== PC O-46:8 ==

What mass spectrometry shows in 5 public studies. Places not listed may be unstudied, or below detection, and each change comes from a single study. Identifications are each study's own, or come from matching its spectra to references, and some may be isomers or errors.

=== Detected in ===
• blood plasma (Mus musculus) [2 studies]
• blood plasma (Homo sapiens) [1 study]
• blood (Homo sapiens) [1 study]
• HT-1080 cells (Homo sapiens) [1 study]
• heart ventricle (Mus musculus) [1 study]

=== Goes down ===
• alkylglycerol diet vs standard chow, in dilated cardiomyopathy — blood plasma of 26-week-old female mice — 1.9× (n=7)
• alkylglycerol diet vs standard chow, in non-transgenic mice — blood plasma of 26-week-old female mice — 2× (n=11)
• alkylglycerol diet vs standard chow, in dilated cardiomyopathy — blood plasma of 26-week-old male mice — 2.3× (n=8)
• dilated cardiomyopathy vs non-transgenic, both on standard chow — ventricles of 26-week-old male mice — 2.4× (n=7)